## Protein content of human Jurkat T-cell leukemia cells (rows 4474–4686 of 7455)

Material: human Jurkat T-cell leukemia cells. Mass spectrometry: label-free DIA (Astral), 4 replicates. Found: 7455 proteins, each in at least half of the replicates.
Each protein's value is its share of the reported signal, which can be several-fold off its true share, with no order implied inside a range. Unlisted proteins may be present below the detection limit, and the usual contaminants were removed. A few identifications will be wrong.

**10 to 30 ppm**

| gene | accession | name |
| --- | --- | --- |
| ABCD4 | O14678 | Lysosomal cobalamin transporter ABCD4 |
| ABHD12 | Q8N2K0 | Lysophosphatidylserine lipase ABHD12 |
| ABI2 | Q9NYB9 | Abl interactor 2 |
| ACBD5 | Q5T8D3 | Acyl-CoA-binding domain-containing protein 5 |
| ACSL1 | P33121 | Long-chain-fatty-acid--CoA ligase 1 |
| ACYP2 | P14621 | Acylphosphatase-2 |
| AFDN | P55196 | Afadin |
| AFTPH | Q6ULP2 | Aftiphilin |
| AHDC1 | Q5TGY3 | Transcription factor Gibbin |
| ANAPC5 | Q9UJX4 | Anaphase-promoting complex subunit 5 |
| ANKZF1 | Q9H8Y5 | tRNA endonuclease ANKZF1 |
| ARAP1 | Q96P48 | Arf-GAP with Rho-GAP domain, ANK repeat and PH domain-containing protein 1 |
| ARHGAP27 | Q6ZUM4 | Rho GTPase-activating protein 27 |
| ARHGAP35 | Q9NRY4 | Rho GTPase-activating protein 35 |
| ARMH3 | Q5T2E6 | Armadillo-like helical domain-containing protein 3 |
| ASB6 | Q9NWX5 | Ankyrin repeat and SOCS box protein 6 |
| ATF7 | P17544 | Cyclic AMP-dependent transcription factor ATF-7 |
| ATG101 | Q9BSB4 | Autophagy-related protein 101 |
| ATP6V0A1 | Q93050 | V-type proton ATPase 116 kDa subunit a 1 |
| ATR | Q13535 | Serine/threonine-protein kinase ATR |
| BCAP29 | Q9UHQ4 | B-cell receptor-associated protein 29 |
| BCL2L1 | Q07817 | Bcl-2-like protein 1 |
| BCL2L13 | Q9BXK5 | Bcl-2-like protein 13 |
| BICD1 | Q96G01 | Protein bicaudal D homolog 1 |
| BIRC6 | Q9NR09 | Dual E2 ubiquitin-conjugating enzyme/E3 ubiquitin-protein ligase BIRC6 |
| BRAP | Q7Z569 | BRCA1-associated protein |
| BRD8 | Q9H0E9 | Bromodomain-containing protein 8 |
| BRPF1 | P55201 | Peregrin |
| BTN3A3/BTN3A1/BTN3A2 | O00478 | Butyrophilin subfamily 3 member A3 |
| C18orf32 | Q8TCD1 | UPF0729 protein C18orf32 |
| C19orf47 | Q8N9M1 | Uncharacterized protein C19orf47 |
| CASTOR1 | Q8WTX7 | Cytosolic arginine sensor for mTORC1 subunit 1 |
| CCDC117 | Q8IWD4 | Coiled-coil domain-containing protein 117 |
| CD1A | P06126 | T-cell surface glycoprotein CD1a |
| CD320 | Q9NPF0 | CD320 antigen |
| CD59 | P13987 | CD59 glycoprotein |
| CDC26 | Q8NHZ8 | Anaphase-promoting complex subunit CDC26 |
| CDC37L1 | Q7L3B6 | Hsp90 co-chaperone Cdc37-like 1 |
| CDS2 | O95674 | Phosphatidate cytidylyltransferase 2 |
| CDYL | Q9Y232 | Chromodomain Y-like protein |
| CENPH | Q9H3R5 | Centromere protein H |
| CENPU | Q71F23 | Centromere protein U |
| CEP72 | Q9P209 | Centrosomal protein of 72 kDa |
| CERS5 | Q8N5B7 | Ceramide synthase 5 |
| CHI3L2 | Q15782 | Chitinase-3-like protein 2 |
| CIZ1 | Q9ULV3 | Cip1-interacting zinc finger protein |
| CNPY4 | Q8N129 | Protein canopy homolog 4 |
| COMMD9 | Q9P000 | COMM domain-containing protein 9 |
| COX7A2L | O14548 | Cytochrome c oxidase subunit 7A2-like, mitochondrial |
| CTNND1 | O60716 | Catenin delta-1 |
| CWF19L2 | Q2TBE0 | CWF19-like protein 2 |
| DHRS13 | Q6UX07 | Dehydrogenase/reductase SDR family member 13 |
| DNAJC21 | Q5F1R6 | DnaJ homolog subfamily C member 21 |
| DPM3 | Q9P2X0 | Dolichol-phosphate mannosyltransferase subunit 3 |
| DPY19L1 | Q2PZI1 | Protein C-mannosyl-transferase DPY19L1 |
| DTNBP1 | Q96EV8 | Dysbindin |
| E2F4 | Q16254 | Transcription factor E2F4 |
| EAF1 | Q96JC9 | ELL-associated factor 1 |
| ECE1 | P42892 | Endothelin-converting enzyme 1 |
| EDEM3 | Q9BZQ6 | ER degradation-enhancing alpha-mannosidase-like protein 3 |
| EHMT2 | Q96KQ7 | Histone-lysine N-methyltransferase EHMT2 |
| ELMO2 | Q96JJ3 | Engulfment and cell motility protein 2 |
| ELP5 | Q8TE02 | Elongator complex protein 5 |
| EP400 | Q96L91 | E1A-binding protein p400 |
| EPM2AIP1 | Q7L775 | EPM2A-interacting protein 1 |
| ERAP1 | Q9NZ08 | Endoplasmic reticulum aminopeptidase 1 |
| ERC1 | Q8IUD2 | ELKS/Rab6-interacting/CAST family member 1 |
| ERLEC1 | Q96DZ1 | Endoplasmic reticulum lectin 1 |
| FAM177A1 | Q8N128 | Protein FAM177A1 |
| FAM98C | Q17RN3 | Protein FAM98C |
| FAS | P25445 | Tumor necrosis factor receptor superfamily member 6 |
| FERMT2 | Q96AC1 | Fermitin family homolog 2 |
| FHL2 | Q14192 | Four and a half LIM domains protein 2 |
| FIGNL1 | Q6PIW4 | Fidgetin-like protein 1 |
| FLI1 | Q01543 | Friend leukemia integration 1 transcription factor |
| FRA10AC1 | Q70Z53 | Protein FRA10AC1 |
| FSCN1 | Q16658 | Fascin |
| GLB1 | P16278 | Beta-galactosidase |
| GLT8D1 | Q68CQ7 | Glycosyltransferase 8 domain-containing protein 1 |
| GPATCH1 | Q9BRR8 | G patch domain-containing protein 1 |
| GTSE1 | Q9NYZ3 | G2 and S phase-expressed protein 1 |
| GXYLT1 | Q4G148 | Glucoside xylosyltransferase 1 |
| HLCS | P50747 | Biotin--protein ligase |
| IFRD2 | Q12894 | Interferon-related developmental regulator 2 |
| INTS2 | Q9H0H0 | Integrator complex subunit 2 |
| INTS4 | Q96HW7 | Integrator complex subunit 4 |
| IREB2 | P48200 | Iron-responsive element-binding protein 2 |
| ITPK1 | Q13572 | Inositol-tetrakisphosphate 1-kinase |
| KCTD12 | Q96CX2 | BTB/POZ domain-containing protein KCTD12 |
| KCTD9 | Q7L273 | BTB/POZ domain-containing protein KCTD9 |
| KIF21A | Q7Z4S6 | Kinesin-like protein KIF21A |
| LGALSL | Q3ZCW2 | Galectin-related protein |
| LMO7 | Q8WWI1 | LIM domain only protein 7 |
| LONP2 | Q86WA8 | Lon protease homolog 2, peroxisomal |
| LRCH1 | Q9Y2L9 | Leucine-rich repeat and calponin homology domain-containing protein 1 |
| MALT1 | Q9UDY8 | Mucosa-associated lymphoid tissue lymphoma translocation protein 1 |
| MCOLN3 | Q8TDD5 | Mucolipin-3 |
| MCRS1 | Q96EZ8 | Microspherule protein 1 |
| MICALL1 | Q8N3F8 | MICAL-like protein 1 |
| MIOS | Q9NXC5 | GATOR2 complex protein MIOS |
| MND1 | Q9BWT6 | Meiotic nuclear division protein 1 homolog |
| MNT | Q99583 | Max-binding protein MNT |
| MOCS1 | Q9NZB8 | Molybdenum cofactor biosynthesis protein 1 |
| MT-ND5 | P03915 | NADH-ubiquinone oxidoreductase chain 5 |
| MTERF3 | Q96E29 | Transcription termination factor 3, mitochondrial |
| MVK | Q03426 | Mevalonate kinase |
| MYO5A | Q9Y4I1 | Unconventional myosin-Va |
| NCOR2 | Q9Y618 | Nuclear receptor corepressor 2 |
| NDE1 | Q9NXR1 | Nuclear distribution protein nudE homolog 1 |
| NDUFAF6 | Q330K2 | NADH dehydrogenase (ubiquinone) complex I, assembly factor 6 |
| NEURL4 | Q96JN8 | Neuralized-like protein 4 |
| NFATC2IP | Q8NCF5 | NFATC2-interacting protein |
| NFXL1 | Q6ZNB6 | NF-X1-type zinc finger protein NFXL1 |
| NKTR | P30414 | NK-tumor recognition protein |
| NMNAT1 | Q9HAN9 | Nicotinamide/nicotinic acid mononucleotide adenylyltransferase 1 |
| NPC1 | O15118 | NPC intracellular cholesterol transporter 1 |
| NUFIP1 | Q9UHK0 | FMR1-interacting protein NUFIP1 |
| OBI1 | Q5W0B1 | ORC ubiquitin ligase 1 |
| OSBPL3 | Q9H4L5 | Oxysterol-binding protein-related protein 3 |
| OSTC | Q9NRP0 | Oligosaccharyltransferase complex subunit OSTC |
| OSTM1 | Q86WC4 | Osteopetrosis-associated transmembrane protein 1 |
| PALS1 | Q8N3R9 | Protein PALS1 |
| PARP9 | Q8IXQ6 | Protein mono-ADP-ribosyltransferase PARP9 |
| PAWR | Q96IZ0 | PRKC apoptosis WT1 regulator protein |
| PDLIM7 | Q9NR12 | PDZ and LIM domain protein 7 |
| PEX6 | Q13608 | Peroxisomal ATPase PEX6 |
| PFKM | P08237 | ATP-dependent 6-phosphofructokinase, muscle type |
| PLIN2 | Q99541 | Perilipin-2 |
| PNKP | Q96T60 | Bifunctional polynucleotide phosphatase/kinase |
| PODXL | O00592 | Podocalyxin |
| POGLUT2 | Q6UW63 | Protein O-glucosyltransferase 2 |
| POLE4 | Q9NR33 | DNA polymerase epsilon subunit 4 |
| POLR3D | P05423 | DNA-directed RNA polymerase III subunit RPC4 |
| POLR3E | Q9NVU0 | DNA-directed RNA polymerase III subunit RPC5 |
| POLR3F | Q9H1D9 | DNA-directed RNA polymerase III subunit RPC6 |
| PPP2R2D | Q66LE6 | Serine/threonine-protein phosphatase 2A 55 kDa regulatory subunit B delta isoform |
| PPP3CB | P16298 | Serine/threonine-protein phosphatase 2B catalytic subunit beta isoform |
| PPP3CC | P48454 | Serine/threonine-protein phosphatase 2B catalytic subunit gamma isoform |
| PPP6R2 | O75170 | Serine/threonine-protein phosphatase 6 regulatory subunit 2 |
| PRKAB1 | Q9Y478 | 5'-AMP-activated protein kinase subunit beta-1 |
| PRKCH | P24723 | Protein kinase C eta type |
| PRUNE1 | Q86TP1 | Exopolyphosphatase PRUNE1 |
| PTPRA | P18433 | Receptor-type tyrosine-protein phosphatase alpha |
| PUS3 | Q9BZE2 | tRNA pseudouridine(38/39) synthase |
| RAD1 | O60671 | Cell cycle checkpoint protein RAD1 |
| RAD51C | O43502 | DNA repair protein RAD51 homolog 3 |
| RBM23 | Q86U06 | Probable RNA-binding protein 23 |
| REEP4 | Q9H6H4 | Receptor expression-enhancing protein 4 |
| RFX5 | P48382 | DNA-binding protein RFX5 |
| RGS19 | P49795 | Regulator of G-protein signaling 19 |
| RIOK3 | O14730 | Serine/threonine-protein kinase RIO3 |
| RNF220 | Q5VTB9 | E3 ubiquitin-protein ligase RNF220 |
| RNF25 | Q96BH1 | E3 ubiquitin-protein ligase RNF25 |
| RNGTT | O60942 | mRNA-capping enzyme |
| ROGDI | Q9GZN7 | Protein rogdi homolog |
| RPS6KB2 | Q9UBS0 | Ribosomal protein S6 kinase beta-2 |
| RRP36 | Q96EU6 | Ribosomal RNA processing protein 36 homolog |
| RSRC1 | Q96IZ7 | Serine/Arginine-related protein 53 |
| RTN4IP1 | Q8WWV3 | NAD(P)H oxidoreductase RTN4IP1, mitochondrial |
| SARM1 | Q6SZW1 | NAD(+) hydrolase SARM1 |
| SESN2 | P58004 | Sestrin-2 |
| SETX | Q7Z333 | Probable helicase senataxin |
| SIPA1L1 | O43166 | Signal-induced proliferation-associated 1-like protein 1 |
| SKA1 | Q96BD8 | SKA complex subunit 1 |
| SLC16A3 | O15427 | Monocarboxylate transporter 4 |
| SLC31A1 | O15431 | High affinity copper uptake protein 1 |
| SNAPIN | O95295 | SNARE-associated protein Snapin |
| SNX18 | Q96RF0 | Sorting nexin-18 |
| SORBS3 | O60504 | Vinexin |
| SPATS2L | Q9NUQ6 | SPATS2-like protein |
| SPO11 | Q9Y5K1 | Meiotic recombination protein SPO11 |
| STAT2 | P52630 | Signal transducer and activator of transcription 2 |
| STK17A | Q9UEE5 | Serine/threonine-protein kinase 17A |
| STK3 | Q13188 | Serine/threonine-protein kinase 3 |
| STX16 | O14662 | Syntaxin-16 |
| TACC1 | O75410 | Transforming acidic coiled-coil-containing protein 1 |
| TBC1D24 | Q9ULP9 | TBC1 domain family member 24 |
| TCEAL1 | Q15170 | Transcription elongation factor A protein-like 1 |
| TCEAL3 | Q969E4 | Transcription elongation factor A protein-like 3 |
| TLK1 | Q9UKI8 | Serine/threonine-protein kinase tousled-like 1 |
| TMEM201 | Q5SNT2 | Transmembrane protein 201 |
| TMEM223 | A0PJW6 | Transmembrane protein 223 |
| TMEM35B | Q8NCS4 | Transmembrane protein 35B |
| TOM1L1 | O75674 | TOM1-like protein 1 |
| TRADD | Q15628 | Tumor necrosis factor receptor type 1-associated DEATH domain protein |
| TRIM5 | Q9C035 | Tripartite motif-containing protein 5 |
| TRMT10A | Q8TBZ6 | tRNA methyltransferase 10 homolog A |
| TSC1 | Q92574 | Hamartin |
| TSC2 | P49815 | Tuberin |
| TTF1 | Q15361 | Transcription termination factor 1 |
| TUT1 | Q9H6E5 | Speckle targeted PIP5K1A-regulated poly(A) polymerase |
| TUT7 | Q5VYS8 | Terminal uridylyltransferase 7 |
| UBE2B | P63146 | Ubiquitin-conjugating enzyme E2 B |
| USP1 | O94782 | Ubiquitin carboxyl-terminal hydrolase 1 |
| USP13 | Q92995 | Ubiquitin carboxyl-terminal hydrolase 13 |
| VPS35L | Q7Z3J2 | VPS35 endosomal protein-sorting factor-like |
| VPS37A | Q8NEZ2 | Vacuolar protein sorting-associated protein 37A |
| VPS39 | Q96JC1 | Vam6/Vps39-like protein |
| VPS41 | P49754 | Vacuolar protein sorting-associated protein 41 homolog |
| WDR37 | Q9Y2I8 | WD repeat-containing protein 37 |
| WDR59 | Q6PJI9 | GATOR2 complex protein WDR59 |
| WIPI2 | Q9Y4P8 | WD repeat domain phosphoinositide-interacting protein 2 |
| WWOX | Q9NZC7 | WW domain-containing oxidoreductase |
| XPNPEP3 | Q9NQH7 | Xaa-Pro aminopeptidase 3 |
| YPEL5 | P62699 | Protein yippee-like 5 |
| ZBTB8OS | Q8IWT0 | Protein archease |
| ZFPL1 | O95159 | Zinc finger protein-like 1 |
| ZFYVE16 | Q7Z3T8 | Zinc finger FYVE domain-containing protein 16 |
| ZFYVE19 | Q96K21 | Abscission/NoCut checkpoint regulator |
| ZNF217 | O75362 | Zinc finger protein 217 |
| ZNF574 | Q6ZN55 | Zinc finger protein 574 |
| ZNRF2 | Q8NHG8 | E3 ubiquitin-protein ligase ZNRF2 |
| ZZEF1 | O43149 | Zinc finger ZZ-type and EF-hand domain-containing protein 1 |